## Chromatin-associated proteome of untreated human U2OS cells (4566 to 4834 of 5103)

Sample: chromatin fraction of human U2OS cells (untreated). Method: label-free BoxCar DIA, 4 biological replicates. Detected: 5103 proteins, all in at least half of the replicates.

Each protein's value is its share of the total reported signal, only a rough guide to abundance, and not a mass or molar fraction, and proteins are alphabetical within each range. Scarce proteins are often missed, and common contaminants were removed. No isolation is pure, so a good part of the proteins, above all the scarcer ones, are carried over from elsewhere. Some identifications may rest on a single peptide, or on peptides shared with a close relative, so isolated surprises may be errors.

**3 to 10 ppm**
gene	protein	annotated in
ADAM17	Disintegrin and metalloproteinase domain-containing protein 17	cell membrane
AP5M1	AP-5 complex subunit mu-1	cytoplasm and cytosol
ASNS	Asparagine synthetase [glutamine-hydrolyzing]	
BICD1	Protein bicaudal D homolog 1	Golgi
BLTP2	Bridge-like lipid transfer protein family member 2	cell membrane and endoplasmic reticulum
C19orf47	Uncharacterized protein C19orf47	
C1GALT1C1	C1GALT1-specific chaperone 1	membrane
C2orf49	Ashwin	nucleus
CENPQ	Centromere protein Q	nucleus and chromosome
COPS7B	COP9 signalosome complex subunit 7b	cytoplasm and nucleus
COX7A2L	Cytochrome c oxidase subunit 7A2-like, mitochondrial	mitochondrion
CSNK1G1	Casein kinase I isoform gamma-1	cytoplasm
CYB5B	Cytochrome b5 type B	mitochondrion
DCBLD1	Discoidin, CUB and LCCL domain-containing protein 1	membrane
DDX31	Isoform of Q9H8H2, RNA helicase	
DIXDC1	Dixin	cell junction and focal adhesion
DNAH8	Dynein axonemal heavy chain 8	cytoplasm and cytoskeleton
DNMBP	Dynamin-binding protein	cytoplasm and Golgi
DNPEP	Aspartyl aminopeptidase	cytoplasm
DOT1L	Histone-lysine N-methyltransferase, H3 lysine-79 specific	nucleus
ECD	Protein ecdysoneless homolog	cytoplasm and nucleus
EIF2B4	Translation initiation factor eIF2B subunit delta	cytoplasm and cytosol
EIF2S2	Eukaryotic translation initiation factor 2 subunit 2	cytoplasm and cytosol
ELF1	ETS-related transcription factor Elf-1	nucleus
FCHO2	F-BAR domain only protein 2	membrane and clathrin-coated pit
FOCAD	Focadhesin	cell junction and focal adhesion
FOSL1	Fos-related antigen 1	nucleus
GPR107	Protein GPR107	cell membrane and Golgi
GSDMD	Gasdermin-D	cytoplasm and cytosol
HMCN2	Hemicentin-2	secreted and extracellular space
IFRD2	Interferon-related developmental regulator 2	
IRF2BPL	Probable E3 ubiquitin-protein ligase IRF2BPL	nucleus
IRGC	Interferon-inducible GTPase 5	cell projection and cilium
ITPRID2	Protein ITPRID2	cytoplasm
LEPROTL1	Leptin receptor overlapping transcript-like 1	membrane
MAP4K3	Mitogen-activated protein kinase kinase kinase kinase 3	
MECP2	Methyl-CpG-binding protein 2	nucleus
METTL2B/METTL2A	tRNA N(3)-cytidine methyltransferase METTL2B	cytoplasm
MICOS10	MICOS complex subunit MIC10	mitochondrion
MMADHC	Cobalamin trafficking protein CblD	cytoplasm and mitochondrion
MRPL12	Large ribosomal subunit protein bL12m	mitochondrion
MXRA7	Matrix-remodeling-associated protein 7	membrane
NCBP2AS2	Protein NCBP2AS2	
NOTCH3	Neurogenic locus notch homolog protein 3	cell membrane and nucleus
OGFOD1	Prolyl 3-hydroxylase OGFOD1	cytoplasm and nucleus
PARS2	Probable proline--tRNA ligase, mitochondrial	mitochondrion
PRKAR2B	cAMP-dependent protein kinase type II-beta regulatory subunit	cytoplasm and cell membrane
PTGR3	Prostaglandin reductase 3	peroxisome
PYGB	Glycogen phosphorylase, brain form	
RALGAPA1	Ral GTPase-activating protein subunit alpha-1	cytoplasm and nucleus
REV3L	DNA polymerase zeta catalytic subunit	nucleus
RMND5A	E3 ubiquitin-protein transferase RMND5A	nucleus and nucleoplasm
SAMHD1	Deoxynucleoside triphosphate triphosphohydrolase SAMHD1	nucleus and chromosome
SLX4IP	Protein SLX4IP	
SNAPC1	snRNA-activating protein complex subunit 1	nucleus
SPAG5	Sperm-associated antigen 5	cytoplasm and cytoskeleton
SSBP4/SSBP3	Single-stranded DNA-binding protein 4	nucleus
STK26/STK24	Serine/threonine-protein kinase 26	cytoplasm and Golgi
SYTL1	Synaptotagmin-like protein 1	cell membrane
TEDC1	Tubulin epsilon and delta complex protein 1	cell projection and cilium
TIMM29	Mitochondrial import inner membrane translocase subunit Tim29	mitochondrion
TOR4A	Torsin-4A	membrane
TRAPPC10	Trafficking protein particle complex subunit 10	Golgi
TRERF1	Transcriptional-regulating factor 1	nucleus
TRMT2A	tRNA (uracil-5-)-methyltransferase homolog A	cytoplasm and cytosol
UBASH3B	Ubiquitin-associated and SH3 domain-containing protein B	cytoplasm and nucleus
UBE2M	NEDD8-conjugating enzyme Ubc12	
USP15	Ubiquitin carboxyl-terminal hydrolase 15	cytoplasm and nucleus
VPS50	Syndetin	recycling endosome and membrane
WDR19	WD repeat-containing protein 19	cell projection and cilium
WNK1	Serine/threonine-protein kinase WNK1	cytoplasm and nucleus
WNT5A	Protein Wnt-5a	secreted and extracellular space
ZNF346	Zinc finger protein 346	nucleus and nucleolus
ZNF568	Zinc finger protein 568	nucleus
ZNF823/ZNF124/ZNF699/…	Zinc finger protein 823	nucleus
ZSCAN31	Zinc finger and SCAN domain-containing protein 31	nucleus

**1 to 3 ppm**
symbol	description	annotated in
ABCB10	ATP-binding cassette sub-family B member 10, mitochondrial	mitochondrion
ACAD11	Acyl-CoA dehydrogenase family member 11	peroxisome and mitochondrion
ACOX3	Peroxisomal acyl-coenzyme A oxidase 3	peroxisome
AGAP1	Arf-GAP with GTPase, ANK repeat and PH domain-containing protein 1	cytoplasm
AGFG2	Arf-GAP domain and FG repeat-containing protein 2	
ALG3	Dol-P-Man:Man(5)GlcNAc(2)-PP-Dol alpha-1,3-mannosyltransferase	endoplasmic reticulum
ANKRD12	Ankyrin repeat domain-containing protein 12	nucleus
AP4M1	AP-4 complex subunit mu-1	Golgi and early endosome
APC	Adenomatous polyposis coli protein	cell junction and adherens junction
ARHGAP1	Rho GTPase-activating protein 1	cytoplasm
ASB3	Ankyrin repeat and SOCS box protein 3	cytoplasm
ATF3	Cyclic AMP-dependent transcription factor ATF-3	nucleus
ATOH8	Transcription factor ATOH8	nucleus and cytoplasm
AZI2	5-azacytidine-induced protein 2	cytoplasm
BAHD1	Bromo adjacent homology domain-containing 1 protein	nucleus and chromosome
BBX	HMG box transcription factor BBX	nucleus
BCL11B	B-cell lymphoma/leukemia 11B	nucleus
C5orf24	UPF0461 protein C5orf24	
CACNB3	Voltage-dependent L-type calcium channel subunit beta-3	cytoplasm
CADM1	Cell adhesion molecule 1	cell membrane and synapse
CCDC186	Coiled-coil domain-containing protein 186	
CCZ1B/CCZ1	Vacuolar fusion protein CCZ1 homolog B	lysosome
CDC6	Cell division control protein 6 homolog	nucleus and cytoplasm
CDCA7	Cell division cycle-associated protein 7	nucleus and cytoplasm
CDKN1A	Cyclin-dependent kinase inhibitor 1	cytoplasm and nucleus
CLEC16A	Protein CLEC16A	endosome membrane and lysosome
CLIP2	CAP-Gly domain-containing linker protein 2	cytoplasm and cytoskeleton
COL18A1	Collagen alpha-1(XVIII) chain	secreted and extracellular space
COL6A3	Collagen alpha-3(VI) chain	secreted and extracellular space
COMMD3	COMM domain-containing protein 3	cytoplasm and nucleus
COMMD8	COMM domain-containing protein 8	cytoplasm and nucleus
COQ5	2-methoxy-6-polyprenyl-1,4-benzoquinol methylase, mitochondrial	mitochondrion
CORO7	Coronin-7	Golgi and cytoplasmic vesicle
CUL7	Cullin-7	cytoplasm and cytoskeleton
DCAF12L1	DDB1- and CUL4-associated factor 12-like protein 1	
DGKZ	Diacylglycerol kinase zeta	nucleus and cytoplasm
DIAPH3	Protein diaphanous homolog 3	cytoplasm and nucleus
DIS3L	DIS3-like exonuclease 1	cytoplasm
DMXL2	DmX-like protein 2	cytoplasmic vesicle and secretory vesicle
DPH1	2-(3-amino-3-carboxypropyl)histidine synthase subunit 1	nucleus and cytoplasm
DRC7/MAP7D2	Dynein regulatory complex subunit 7	cell projection and cilium
EBF4/EBF3/EBF2/…	Transcription factor COE4	nucleus
EGLN1	Egl nine homolog 1	cytoplasm and nucleus
EIF2B1	Translation initiation factor eIF2B subunit alpha	cytoplasm and cytosol
ENC1	Ectoderm-neural cortex protein 1	nucleus and cytoplasm
ENGASE	Cytosolic endo-beta-N-acetylglucosaminidase	cytoplasm and cytosol
ERI3	ERI1 exoribonuclease 3	
ESRRB/ESRRA	Steroid hormone receptor ERR2	nucleus and cytoplasm
FANCG	Fanconi anemia group G protein	nucleus and cytoplasm
FEM1B	Protein fem-1 homolog B	cytoplasm and nucleus
FHOD1	FH1/FH2 domain-containing protein 1	cytoplasm and cytoskeleton
FTSJ1	tRNA (cytidine(32)/guanosine(34)-2'-O)-methyltransferase	cytoplasm and nucleus
GABARAPL2	Gamma-aminobutyric acid receptor-associated protein-like 2	cytoplasmic vesicle and autophagosome
GAK	Cyclin-G-associated kinase	cytoplasm and perinuclear region
GAS2L3	GAS2-like protein 3	cytoplasm and cytoskeleton
GCFC2	Intron Large complex component GCFC2	nucleus and nucleoplasm
GGCT	Gamma-glutamylcyclotransferase	
GMNN	Geminin	cytoplasm and nucleus
GNL1	Guanine nucleotide-binding protein-like 1	
GOLGA5	Golgin subfamily A member 5	Golgi
GOLT1B	Vesicle transport protein GOT1B	Golgi
GPI	Glucose-6-phosphate isomerase	cytoplasm and secreted
GPRIN1	G protein-regulated inducer of neurite outgrowth 1	cell membrane and cell projection
GRAMD1A	Protein Aster-A	endoplasmic reticulum and cell membrane
GRB10	Growth factor receptor-bound protein 10	cytoplasm
GTPBP2	GTP-binding protein 2	
GUF1	Translation factor GUF1, mitochondrial	mitochondrion
HAUS1	HAUS augmin-like complex subunit 1	cytoplasm and cytoskeleton
HEATR3	HEAT repeat-containing protein 3	
HOXB7	Homeobox protein Hox-B7	nucleus
HSPA12A	Heat shock 70 kDa protein 12A	cytoplasm and nucleus
INO80C	INO80 complex subunit C	nucleus
IRAK1	Interleukin-1 receptor-associated kinase 1	cytoplasm and nucleus
IRGQ	Immunity-related GTPase family Q protein	lysosome and cytoplasmic vesicle
ITGBL1	Integrin beta-like protein 1	secreted
JCAD	Junctional cadherin 5-associated protein	cell junction and adherens junction
KAT2B	Histone acetyltransferase KAT2B	nucleus and cytoplasm
KAZN	Kazrin	cytoplasm and cytoskeleton
KCT2	Keratinocyte-associated transmembrane protein 2	membrane
KHDC4	KH homology domain-containing protein 4	nucleus and cytoplasm
KIF21A	Kinesin-like protein KIF21A	cytoplasm and cytoskeleton
KMT2C	Histone-lysine N-methyltransferase 2C	nucleus
LIPT1	Lipoyl amidotransferase LIPT1, mitochondrial	mitochondrion
LRRN1	Leucine-rich repeat neuronal protein 1	membrane
MAP1S	Microtubule-associated protein 1S	nucleus and cytoplasm
MAP2	Microtubule-associated protein 2	cytoplasm and cytoskeleton
MASTL	Serine/threonine-protein kinase greatwall	cytoplasm and cytoskeleton
MCM8	DNA helicase MCM8	nucleus and chromosome
MED25	Mediator of RNA polymerase II transcription subunit 25	nucleus
METTL17	Ribosome assembly protein METTL17, mitochondrial	mitochondrion
MGST3	Glutathione S-transferase 3, mitochondrial	mitochondrion
MPZL1	Myelin protein zero-like protein 1	membrane
MRPL58	Large ribosomal subunit protein mL62	mitochondrion
MTERF3	Transcription termination factor 3, mitochondrial	mitochondrion
MYG1	MYG1 exonuclease	nucleus and nucleoplasm
MYO9B	Unconventional myosin-IXb	cytoplasm and cell cortex
NAE1	NEDD8-activating enzyme E1 regulatory subunit	cell membrane
NAGK	N-acetyl-D-glucosamine kinase	
NCOA6	Nuclear receptor coactivator 6	nucleus
NDRG3	Protein NDRG3	
NEB	Nebulin	cytoplasm and myofibril
NHSL2	NHS-like protein 2	
NKX2-5	Homeobox protein Nkx-2.5	nucleus
NOL12	Nucleolar protein 12	nucleus and nucleolus
NOMO2	BOS complex subunit NOMO2	endoplasmic reticulum
NSUN3	tRNA (cytosine(34)-C(5))-methyltransferase, mitochondrial	mitochondrion
NTPCR	Cancer-related nucleoside-triphosphatase	
OARD1	ADP-ribose glycohydrolase OARD1	nucleus and nucleoplasm
OSBPL2	Oxysterol-binding protein-related protein 2	cytoplasm and cytosol
OSBPL5	Oxysterol-binding protein-related protein 5	endoplasmic reticulum
PAPSS1	Bifunctional 3'-phosphoadenosine 5'-phosphosulfate synthase 1	
PEPD	Xaa-Pro dipeptidase	
PFKP	ATP-dependent 6-phosphofructokinase, platelet type	cytoplasm
PIAS2	E3 SUMO-protein ligase PIAS2	nucleus and pml body
PIBF1	Progesterone-induced-blocking factor 1	cytoplasm and cytoskeleton
PITPNM1	Membrane-associated phosphatidylinositol transfer protein 1	cytoplasm and Golgi
PLCB1	1-phosphatidylinositol 4,5-bisphosphate phosphodiesterase beta-1	nucleus and cytoplasm
PLIN3	Perilipin-3	lipid droplet and endosome membrane
PPM1G	Protein phosphatase 1G	cytoplasm and membrane
PPP1R13B	Apoptosis-stimulating of p53 protein 1	cytoplasm and nucleus
PPP4R1	Serine/threonine-protein phosphatase 4 regulatory subunit 1	
PRAG1	Inactive tyrosine-protein kinase PRAG1	cytoplasm and cell junction
PRAME	Melanoma antigen preferentially expressed in tumors	nucleus and chromosome
PRELID1	PRELI domain-containing protein 1, mitochondrial	mitochondrion
PROSER2	Proline and serine-rich protein 2	
PSME3IP1	PSME3-interacting protein	nucleus
RAB3GAP2	Rab3 GTPase-activating protein non-catalytic subunit	cytoplasm and endoplasmic reticulum
RASA4B/RASA4	Ras GTPase-activating protein 4B	cytoplasm and cytosol
RBPMS	RNA-binding protein with multiple splicing	nucleus and cytoplasm
RETREG3	Reticulophagy regulator 3	endoplasmic reticulum
RFX3	Transcription factor RFX3	nucleus
RIN3	Ras and Rab interactor 3	cytoplasm and cytoplasmic vesicle
RNASE4	Ribonuclease 4	secreted
RNF25	E3 ubiquitin-protein ligase RNF25	cytoplasm
RPUSD3	Mitochondrial mRNA pseudouridine synthase RPUSD3	mitochondrion
RTF2	Replication termination factor 2	chromosome
RTN4RL2	Reticulon-4 receptor-like 2	cell membrane and membrane raft
SAMD9	Sterile alpha motif domain-containing protein 9	cytoplasm
SAV1	Protein salvador homolog 1	nucleus and cytoplasm
SCAMP1	Secretory carrier-associated membrane protein 1	Golgi and recycling endosome membrane
SCRN1	Secernin-1	cytoplasm
SENP6	Sentrin-specific protease 6	nucleus
SH3BP1	SH3 domain-binding protein 1	cell projection and cell junction
SHB	SH2 domain-containing adapter protein B	cytoplasm and cell membrane
SLC29A1	Equilibrative nucleoside transporter 1	basolateral cell membrane and apical cell membrane
SLC38A2	Sodium-coupled neutral amino acid symporter 2	cell membrane
SLC39A6	Zinc transporter ZIP6	cell membrane and cell projection
SLMAP	Sarcolemmal membrane-associated protein	cell membrane and sarcolemma
SMG9	Nonsense-mediated mRNA decay factor SMG9	
SNX11	Sorting nexin-11	cell membrane and endosome
SNX33	Sorting nexin-33	cytoplasm and cytosol
SP2	Transcription factor Sp2	nucleus
SPG11	Spatacsin	cytoplasm and cytosol
SPRYD3	SPRY domain-containing protein 3	
STX2	Syntaxin-2	membrane
STX3	Syntaxin-3	apical cell membrane and nucleus
TCN1	Transcobalamin-1	secreted
TENT2	Poly(A) RNA polymerase GLD2	cytoplasm and nucleus
TET2	Methylcytosine dioxygenase TET2	nucleus and chromosome
TFE3	Transcription factor E3	cytoplasm and cytosol
TGOLN2	Trans-Golgi network integral membrane protein 2	cell membrane and Golgi
TIGD2	Tigger transposable element-derived protein 2	nucleus
TIMMDC1	Complex I assembly factor TIMMDC1, mitochondrial	mitochondrion
TMED2	Transmembrane emp24 domain-containing protein 2	cytoplasmic vesicle membrane and cytoplasmic vesicle
TOR1A	Torsin-1A	endoplasmic reticulum and nucleus
TRAF1	TNF receptor-associated factor 1	
TRAPPC5	Trafficking protein particle complex subunit 5	Golgi and endoplasmic reticulum
TREX1	Three-prime repair exonuclease 1	nucleus and cytoplasm
TSR2	Pre-rRNA-processing protein TSR2 homolog	
TTC1	Tetratricopeptide repeat protein 1	
TTC21B	Tetratricopeptide repeat protein 21B	cytoplasm and cytoskeleton
UBE2E3	Ubiquitin-conjugating enzyme E2 E3	nucleus and cytoplasm
UBFD1	Ubiquitin domain-containing protein UBFD1	
UBL7	Ubiquitin-like protein 7	
UBR1	E3 ubiquitin-protein ligase UBR1	cytoplasm and cytosol
UBR2	E3 ubiquitin-protein ligase UBR2	nucleus and chromosome
USP28	Ubiquitin carboxyl-terminal hydrolase 28	nucleus and nucleoplasm
WAC	WW domain-containing adapter protein with coiled-coil	nucleus
WARS2	Tryptophan--tRNA ligase, mitochondrial	mitochondrion
WWTR1	WW domain-containing transcription regulator protein 1	nucleus and cytoplasm
XPA	DNA repair protein complementing XP-A cells	nucleus
XPO7	Exportin-7	cytoplasm and nucleus
ZBTB8A	Zinc finger and BTB domain-containing protein 8A	nucleus
ZDHHC8	Palmitoyltransferase ZDHHC8	Golgi and mitochondrion
ZFP30	Zinc finger protein 30 homolog	nucleus
ZFP64	Zinc finger protein 64	nucleus
ZFP90	Zinc finger protein 90 homolog	nucleus
ZKSCAN1	Zinc finger protein with KRAB and SCAN domains 1	nucleus
ZNF202	Zinc finger protein 202	nucleus
ZNF407	Zinc finger protein 407	nucleus
ZNF608	Zinc finger protein 608	
ZNF689	Zinc finger protein 689	nucleus
ZSWIM9	Uncharacterized protein ZSWIM9	